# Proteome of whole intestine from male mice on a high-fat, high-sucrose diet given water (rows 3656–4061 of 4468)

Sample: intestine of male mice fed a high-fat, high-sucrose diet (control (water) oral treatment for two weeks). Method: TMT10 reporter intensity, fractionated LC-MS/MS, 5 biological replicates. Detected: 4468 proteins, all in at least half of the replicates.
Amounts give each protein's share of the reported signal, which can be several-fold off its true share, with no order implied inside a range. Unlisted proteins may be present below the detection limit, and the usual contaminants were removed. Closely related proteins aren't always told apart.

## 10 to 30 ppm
gene_name	name
0610012G03Rik	RIKEN cDNA 0610012G03 gene
Abcg8	ATP-binding cassette sub-family G member 8
Abhd14a	Protein ABHD14A
Abhd6	Monoacylglycerol lipase ABHD6
Abi3	ABI gene family member 3
Acaa1b	3-ketoacyl-CoA thiolase B, peroxisomal
Acnat1	Acyl-coenzyme A amino acid N-acyltransferase 1
Adamtsl5	ADAMTS-like 5
Adar	Double-stranded RNA-specific adenosine deaminase
Adi1	Acireductone dioxygenase
Adnp	Activity-dependent neuroprotector homeobox protein
Adpgk	ADP-dependent glucokinase
Aebp1	Adipocyte enhancer-binding protein 1
Afg3l1	Mitochondrial inner membrane m-AAA protease component AFG3L1
Agfg2	Arf-GAP domain and FG repeat-containing protein 2
Agpat2	1-acyl-sn-glycerol-3-phosphate acyltransferase beta
Ak4	Adenylate kinase 4, mitochondrial
Akap9	A-kinase anchor protein 9
Akt1s1	Proline-rich AKT1 substrate 1
Ankrd28	Serine/threonine-protein phosphatase 6 regulatory ankyrin repeat subunit A
Arap1	Arf-GAP with Rho-GAP domain, ANK repeat and PH domain-containing protein 1
Arid1a	AT-rich interactive domain-containing protein 1A
Arid2	AT-rich interactive domain-containing protein 2
Armc6	Armadillo repeat-containing protein 6
Arpc5l	Actin-related protein 2/3 complex subunit 5-like protein
Arpp19	cAMP-regulated phosphoprotein 19
Arsa	Arylsulfatase A
Atpaf1	ATP synthase mitochondrial F1 complex assembly factor 1
B2m	Beta-2-microglobulin
Babam2	BRCA1-A complex subunit BRE
Bcr	Breakpoint cluster region protein
Bop1	Ribosome biogenesis protein BOP1
Btf3l4	Transcription factor BTF3 homolog 4
Cap2	Adenylyl cyclase-associated protein 2
Capns1	Calpain small subunit 1
Ccdc167	Coiled-coil domain-containing protein 167
Ccdc88c	Protein Daple
Cdc42ep5	Cdc42 effector protein 5
Cdcp1	CUB domain-containing protein 1
Cdx2	Homeobox protein CDX-2
Cers2	Ceramide synthase 2
Cetn3	Centrin-3
Chaf1b	Chromatin assembly factor 1 subunit B
Chchd1	Small ribosomal subunit protein mS37
Chchd7	Coiled-coil-helix-coiled-coil-helix domain-containing protein 7
Chd2	Chromodomain-helicase-DNA-binding protein 2
Chka	Choline kinase alpha
Clcc1	Chloride channel CLIC-like protein 1
Cnot9	CCR4-NOT transcription complex subunit 9
Coa3	Cytochrome c oxidase assembly factor 3
Cog2	Conserved oligomeric Golgi complex subunit 2
Col3a1	Collagen alpha-1(III) chain
Colgalt1	Procollagen galactosyltransferase 1
Commd8	COMM domain-containing protein 8
Copz2	Coatomer subunit zeta-2
Coq8a	Atypical kinase COQ8A, mitochondrial
Cpsf2	Cleavage and polyadenylation specificity factor subunit 2
Cpsf4	Cleavage and polyadenylation specificity factor subunit 4
Cracdl	Capping protein-inhibiting regulator of actin-like
Creb1	Cyclic AMP-responsive element-binding protein 1
Crebbp	Histone lysine acetyltransferase CREBBP
Crnkl1	Crooked neck-like protein 1
Cst3	Cystatin-C
Ctnnbl1	Beta-catenin-like protein 1
Cttnbp2nl	CTTNBP2 N-terminal-like protein
Ctu2	Cytoplasmic tRNA 2-thiolation protein 2
Cyp4f40	Cytochrome P450, family 4, subfamily f, polypeptide 40
D930020B18Rik	RIKEN cDNA D930020B18 gene
Dbr1	Lariat debranching enzyme
Dcaf8	DDB1- and CUL4-associated factor 8
Dcakd	Dephospho-CoA kinase domain-containing protein
Ddx3y	ATP-dependent RNA helicase DDX3Y
Ddx51	ATP-dependent RNA helicase DDX51
Decr2	Peroxisomal 2,4-dienoyl-CoA reductase
Dennd10	DENN domain-containing protein 10
Dhx29	ATP-dependent RNA helicase DHX29
Dhx38	RNA helicase
Diablo	Diablo IAP-binding mitochondrial protein
Dido1	Death-inducer obliterator 1
Dnaja4	DnaJ homolog subfamily A member 4
Dock5	Dedicator of cytokinesis protein 5
Echdc2	Enoyl-CoA hydratase domain-containing protein 2, mitochondrial
Eed	Polycomb protein EED
Eif1	Eukaryotic translation initiation factor 1
Eif2b3	Eukaryotic translation initiation factor 2B, subunit 3
Eloa	Elongin-A
Elp3	Elongator complex protein 3
Entpd2	Ectonucleoside triphosphate diphosphohydrolase 2
Entpd7	Ectonucleoside triphosphate diphosphohydrolase 7
Epb41l1	Band 4.1-like protein 1
Epx	Eosinophil peroxidase
Erp27	Endoplasmic reticulum resident protein 27
Exoc8	Exocyst complex component 8
Fam114a2	Protein FAM114A2
Fam162a	Protein FAM162A
Fam210a	Protein FAM210A
Fam83b	Protein FAM83B
Fchsd2	F-BAR and double SH3 domains protein 2
Fdps	Farnesyl pyrophosphate synthase
Fermt3	Fermitin family homolog 3
Fmn1	Formin-1
Fn3krp	Ketosamine-3-kinase
Fndc3a	Fibronectin type-III domain-containing protein 3A
Frmd8	FERM domain-containing protein 8
Fyco1	FYVE and coiled-coil domain-containing protein 1
Gaa	Lysosomal alpha-glucosidase
Gata4	Transcription factor GATA-4
Gbp9	Guanylate-binding protein 9
Gcc1	GRIP and coiled-coil domain-containing protein 1
Gdpgp1	GDP-D-glucose phosphorylase 1
Gid8	Glucose-induced degradation protein 8 homolog
Gipc1	PDZ domain-containing protein GIPC1
Glb1	Beta-galactosidase
Glipr2	Golgi-associated plant pathogenesis-related protein 1
Glul	Glutamine synthetase
Gpatch11	Coiled-coil domain-containing protein 75
Gprin3	G protein-regulated inducer of neurite outgrowth 3
Grb14	Growth factor receptor-bound protein 14
Grcc10	Protein C10
Gtf2e1	General transcription factor IIE subunit 1
Gtf2f1	General transcription factor IIF subunit 1
Gtf3c1	General transcription factor 3C polypeptide 1
Gtpbp1	GTP-binding protein 1
Gtpbp4	GTP-binding protein 4
Gucy1a1	Guanylate cyclase soluble subunit alpha-1
H2-DMa	Class II histocompatibility antigen, M alpha chain
Hdhd5	Haloacid dehalogenase-like hydrolase domain-containing 5
Hint3	Histidine triad nucleotide-binding protein 3
Hras	GTPase HRas
Hspa12b	Heat shock 70 kDa protein 12B
Htt	Huntingtin
Ighg2b	Immunoglobulin heavy constant gamma 2B
Iigp1	Interferon-inducible GTPase 1
Ireb2	Iron-responsive element-binding protein 2
Itgb3	Integrin beta-3
Kbtbd11	Kelch repeat and BTB domain-containing protein 11
Kcmf1	E3 ubiquitin-protein ligase KCMF1
Khnyn	Protein KHNYN
Klf4	Krueppel-like factor 4
Kyat1	Kynurenine--oxoglutarate transaminase 1
L1cam	Neural cell adhesion molecule L1
Las1l	Ribosomal biogenesis protein LAS1L
Lpin3	Phosphatidate phosphatase
Lrrc57	Leucine-rich repeat-containing protein 57
Man2b2	Epididymis-specific alpha-mannosidase
Map1b	Microtubule-associated protein 1B
Map6	Microtubule-associated protein 6
Mapk14	Mitogen-activated protein kinase 14
Mbl2	Mannose-binding protein C
Meaf6	Chromatin modification-related protein MEAF6
Mgll	Monoglyceride lipase
Micall2	MICAL-like protein 2
Mindy1	Ubiquitin carboxyl-terminal hydrolase MINDY-1
Mlxipl	Carbohydrate-responsive element-binding protein
Mrpl19	Large ribosomal subunit protein bL19m
Mrpl28	Large ribosomal subunit protein bL28m
Mrpl39	Large ribosomal subunit protein mL39
Mrps14	28S ribosomal protein S14, mitochondrial
Mrps21	Small ribosomal subunit protein bS21m
Mrto4	mRNA turnover protein 4 homolog
Mtch1	Mitochondrial carrier homolog 1
Mtmr6	Phosphatidylinositol-3,5-bisphosphate 3-phosphatase MTMR6
Mtus1	Microtubule-associated tumor suppressor 1 homolog
Mycbp2	E3 ubiquitin-protein ligase MYCBP2
Naa35	N-alpha-acetyltransferase 35, NatC auxiliary subunit
Naaladl1	Aminopeptidase NAALADL1
Nanp	N-acylneuraminate-9-phosphatase
Ncam1	Neural cell adhesion molecule 1
Ncf2	Neutrophil cytosol factor 2
Ncor2	Nuclear receptor corepressor 2
Nenf	Neudesin
Nfxl1	Nuclear transcription factor, X-box-binding-like 1
Nisch	Nischarin
Nkx2-3	Homeobox protein Nkx-2.3
Nop10	H/ACA ribonucleoprotein complex subunit 3
Nt5c2	Cytosolic purine 5'-nucleotidase
Nudt7	Peroxisomal coenzyme A diphosphatase NUDT7
Nup160	Nuclear pore complex protein Nup160
Oma1	Metalloendopeptidase OMA1, mitochondrial
Otud4	OTU domain-containing protein 4
Pacs1	Phosphofurin acidic cluster sorting protein 1
Paip1	Polyadenylate-binding protein-interacting protein 1
Paox	Peroxisomal N(1)-acetyl-spermine/spermidine oxidase
Papola	Poly(A) polymerase alpha
Pard3	Partitioning defective 3 homolog
Pawr	PRKC apoptosis WT1 regulator protein
Pde12	2',5'-phosphodiesterase 12
Peak1	Inactive tyrosine-protein kinase PEAK1
Pfdn4	Prefoldin subunit 4
Phf8	Histone lysine demethylase PHF8
Phka2	Phosphorylase b kinase regulatory subunit alpha, liver isoform
Phykpl	5-phosphohydroxy-L-lysine phospho-lyase
Pigt	GPI-anchor transamidase component PIGT
Plcl2	Inactive phospholipase C-like protein 2
Polr2m	DNA-directed RNA polymerase II subunit GRINL1A
Pom121	Nuclear envelope pore membrane protein POM 121
Ppfibp1	Liprin-beta-1
Ppil2	RING-type E3 ubiquitin-protein ligase PPIL2
Ppp1r21	Protein phosphatase 1 regulatory subunit 21
Psmd10	26S proteasome non-ATPase regulatory subunit 10
Ptk2b	Protein-tyrosine kinase 2-beta
Ptk7	Inactive tyrosine-protein kinase 7
Ptpn12	Tyrosine-protein phosphatase non-receptor type 12
Pxdn	Peroxidasin homolog
Qrsl1	Glutamyl-tRNA(Gln) amidotransferase subunit A, mitochondrial
Rab27b	Ras-related protein Rab-27B
Rab9a	Ras-related protein Rab-9A
Rabggtb	Geranylgeranyl transferase type-2 subunit beta
Rai14	Ankycorbin
Ranbp10	Ran-binding protein 10
Rasa2	Ras GTPase-activating protein 2
Rassf2	Ras association domain-containing protein 2
Rbp4	Retinol-binding protein 4
Rc3h1	Roquin-1
Rchy1	RING finger and CHY zinc finger domain-containing protein 1
Rcn1	Reticulocalbin-1
Rcsd1	CapZ-interacting protein
Rdh10	Retinol dehydrogenase 10
Reps2	RalBP1-associated Eps domain-containing protein 2
Rfx1	MHC class II regulatory factor RFX1
Rgs10	Regulator of G-protein signaling 10
Rimoc1	RAB7A-interacting MON1-CCZ1 complex subunit 1
Rmc1	Regulator of MON1-CCZ1 complex
Rps6ka4	Ribosomal protein S6 kinase alpha-4
Rpusd2	Pseudouridylate synthase RPUSD2
Ryr1	Ryanodine receptor 1
Samd9l	Sterile alpha motif domain-containing protein 9-like
Sar1a	GTP-binding protein SAR1a
Sbf1	Myotubularin-related protein 5
Scfd2	Sec1 family domain-containing protein 2
Sdf2	Stromal cell-derived factor 2
Sec11c	Signal peptidase complex catalytic subunit SEC11
Sephs1	Selenide, water dikinase 1
Septin10	Septin-10
Serpina6	Corticosteroid-binding globulin
Serpinb9	Leukocyte elastase inhibitor
Sh2b1	SH2B adapter protein 1
Sh3gl2	Endophilin-A1
Slc25a23	Mitochondrial adenyl nucleotide antiporter SLC25A23
Slc26a2	Sulfate transporter
Slc35e1	Solute carrier family 35 member E1
Slc51b	Organic solute transporter subunit beta
Slc67a1	Solute carrier family 22 member 18
Slc7a5	Large neutral amino acids transporter small subunit 1
Slc9a2	Sodium/hydrogen exchanger 2
Slu7	Pre-mRNA-splicing factor SLU7
Smarca2	SWI/SNF-related matrix-associated actin-dependent regulator of chromatin subfamily A member 2
Smndc1	Survival of motor neuron-related-splicing factor 30
Sparcl1	SPARC-like protein 1
Sppl2a	Signal peptide peptidase-like 2A
Srl	Sarcalumenin
Srsf10	Serine/arginine-rich-splicing factor 10
Srsf11	Serine and arginine-rich-splicing factor 11
Ssu72	RNA polymerase II subunit A C-terminal domain phosphatase SSU72
Sun1	SUN domain-containing protein 1
Syn1	Synapsin-1
Szrd1	SUZ domain-containing protein 1
Tax1bp3	Tax1-binding protein 3
Tbc1d23	TBC1 domain family member 23
Tbk1	Serine/threonine-protein kinase TBK1
Tbl1xr1	F-box-like/WD repeat-containing protein TBL1XR1
Tdrd3	Tudor domain-containing protein 3
Thbd	Thrombomodulin
Timm23	Mitochondrial import inner membrane translocase subunit Tim23
Tlr3	Toll-like receptor 3
Tmem102	Transmembrane protein 102
Tmem126a	Transmembrane protein 126A
Tmem263	Transmembrane protein 263
Tmem43	Transmembrane protein 43
Tmx2	Thioredoxin-related transmembrane protein 2
Tnxb	Tenascin X
Tom1l1	TOM1-like protein 1
Tomm40	Mitochondrial import receptor subunit TOM40 homolog
Tor1aip1	Torsin-1A-interacting protein 1
Tox4	TOX high mobility group box family member 4
Tpk1	Thiamine pyrophosphokinase 1
Trappc11	Trafficking protein particle complex subunit 11
Trappc6b	Trafficking protein particle complex subunit 6B
Triap1	TP53-regulated inhibitor of apoptosis 1
Trim2	Tripartite motif-containing protein 2
Trim21	RING-type E3 ubiquitin transferase
Tsc22d4	TSC22 domain family protein 4
Tubb6	Tubulin beta-6 chain
Tubg1	Tubulin gamma-1 chain
Twf2	Twinfilin-2
Txlna	Alpha-taxilin
Tymp	Thymidine phosphorylase
Ubac1	Ubiquitin-associated domain-containing protein 1
Ube2g2	Ubiquitin-conjugating enzyme E2 G2
Ubxn7	UBX domain-containing protein 7
Ufsp2	Ufm1-specific protease 2
Upf2	Regulator of nonsense transcripts 2
Usp16	Ubiquitin carboxyl-terminal hydrolase 16
Usp3	Ubiquitin carboxyl-terminal hydrolase 3
Utp15	U3 small nucleolar RNA-associated protein 15 homolog
Vps16	Vacuolar protein sorting-associated protein 16 homolog
Vps26b	Vacuolar protein sorting-associated protein 26B
Vps35l	VPS35 endosomal protein sorting factor-like
Vps4a	Vacuolar protein sorting-associated protein 4A
Vti1b	Vesicle transport through interaction with t-SNAREs 1B homolog
Vwa1	von Willebrand factor A domain-containing protein 1
Was	Actin nucleation-promoting factor WAS
Washc1	WASH complex subunit 1
Wdr61	WD repeat-containing protein 61
Wtap	Female-lethal(2)D homolog
Xpnpep2	Xaa-Pro aminopeptidase 2
Yipf5	Protein YIPF5
Zbtb7a	Zinc finger and BTB domain-containing protein 7A
Zc3h11a	Zinc finger CCCH domain-containing protein 11A
Zc3h13	Zinc finger CCCH domain-containing protein 13
Zfp219	Zfp219 protein
Zfyve1	Zinc finger FYVE domain-containing protein 1
Zmynd8	Zinc finger, MYND-type-containing 8

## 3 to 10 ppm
gene	description
Adap2	Arf-GAP with dual PH domain-containing protein 2
Ahsa2	Activator of 90 kDa heat shock protein ATPase homolog 2
Alg9	Alpha-1,2-mannosyltransferase ALG9
Apc	Adenomatosis polyposis coli
Appl2	DCC-interacting protein 13-beta
Arhgap9	Rho GTPase-activating protein 9
Arsb	Arylsulfatase B
Ascc1	Activating signal cointegrator 1 complex subunit 1
Avil	Advillin
Bak1	Bak1 protein
Bicd2	Protein bicaudal D homolog 2
Bpnt2	Golgi-resident adenosine 3',5'-bisphosphate 3'-phosphatase
Brpf1	Bromodomain and PHD finger containing, 1
C1galt1	Glycoprotein-N-acetylgalactosamine 3-beta-galactosyltransferase 1
Ccdc86	Coiled-coil domain-containing protein 86
Cds2	Phosphatidate cytidylyltransferase 2
Cox20	Cytochrome c oxidase assembly protein COX20, mitochondrial
Ddah1	N(G),N(G)-dimethylarginine dimethylaminohydrolase 1
Ddx41	Probable ATP-dependent RNA helicase DDX41
Ddx60	DExD/H box helicase 60
Dennd5b	DENN domain-containing protein 5B
Dgkq	Diacylglycerol kinase theta
Dus3l	tRNA-dihydrouridine(47) synthase
Emc4	ER membrane protein complex subunit 4
Esrp2	Epithelial splicing regulatory protein 2
Exoc2	Exocyst complex component 2
Fhip1b	FTS and Hook-interacting protein
Fkbp1a	Peptidyl-prolyl cis-trans isomerase FKBP1A
Galnt3	Polypeptide N-acetylgalactosaminyltransferase 3
Galnt6	Polypeptide N-acetylgalactosaminyltransferase 6
Galt	Galactose-1-phosphate uridylyltransferase
Golim4	Golgi integral membrane protein 4
Gpatch8	G patch domain-containing protein 8
Gramd3	GRAM domain-containing 3
Grk5	G protein-coupled receptor kinase 5
Gtf3c4	General transcription factor 3C polypeptide 4
H2-Q2	Histocompatibility 2, Q region locus 2
Herc1	HECT and RLD domain-containing E3 ubiquitin protein ligase family member 1
Hps6	BLOC-2 complex member HPS6
Ilrun	DNA segment, Chr 17, Wayne State University 92, expressed
Itm2b	Integral membrane protein 2B
Iyd	Iodotyrosine deiodinase 1
Khdc4	KH homology domain-containing protein 4
Klc2	Kinesin light chain
Lemd3	Inner nuclear membrane protein Man1
Mbd2	Methyl-CpG-binding domain protein 2
Mlx	Max-like protein X
mt-Nd3	NADH-ubiquinone oxidoreductase chain 3
Nsmce3	Non-structural maintenance of chromosomes element 3 homolog
Nup107	Nuclear pore complex protein Nup107
Pcid2	PCI domain-containing protein 2
Pcm1	Pericentriolar material 1 protein
Pi4kb	Phosphatidylinositol 4-kinase beta
Plscr1	Phospholipid scramblase 1
Pmvk	Phosphomevalonate kinase
Pptc7	Protein phosphatase PTC7 homolog
Ptpn18	Tyrosine-protein phosphatase non-receptor type 18
Pyhin1	Pyrin and HIN domain-containing protein 1
Rab21	Ras-related protein Rab-21
Reep4	Receptor expression-enhancing protein 4
Riox1	Ribosomal oxygenase 1
Rtkn	Rhotekin
Sde2	Splicing regulator SDE2
Sec11a	Signal peptidase complex catalytic subunit SEC11
Selenok	Selenoprotein K
Sgpp1	Sphingosine-1-phosphate phosphatase 1
Skap2	Src kinase-associated phosphoprotein 2
Slc7a6os	Probable RNA polymerase II nuclear localization protein SLC7A6OS
Smap2	Stromal membrane-associated protein 2
Smc1b	Structural maintenance of chromosomes protein 1B
Snap23	Synaptosomal-associated protein 23
Snrpd1	Small nuclear ribonucleoprotein Sm D1
Sowahb	Ankyrin repeat domain-containing protein SOWAHB
Sp110	Sp110 nuclear body protein
Spen	Msx2-interacting protein
Sptb	Spectrin beta chain
Ssh3	Protein phosphatase Slingshot homolog 3
Stom	Stomatin
Sult1c2	Sulfotransferase 1C2
Tmem41b	Transmembrane protein 41B
Tnrc6b	Trinucleotide repeat-containing gene 6B protein
Trafd1	TRAF-type zinc finger domain-containing protein 1
Trex1	Three-prime repair exonuclease 1
Uck1	Uridine-cytidine kinase 1
Upf3b	UPF3 regulator of nonsense transcripts homolog B (yeast)
Usp39	Ubiquitin carboxyl-terminal hydrolase 39
Vps53	Vacuolar protein sorting-associated protein 53 homolog
Wac	WW domain-containing adapter protein with coiled-coil
Washc2	WASH complex subunit 2
Wdr26	WD repeat-containing protein 26
Wdr77	Methylosome protein WDR77
Yars2	Tyrosine--tRNA ligase, mitochondrial
Zdhhc5	Palmitoyltransferase ZDHHC5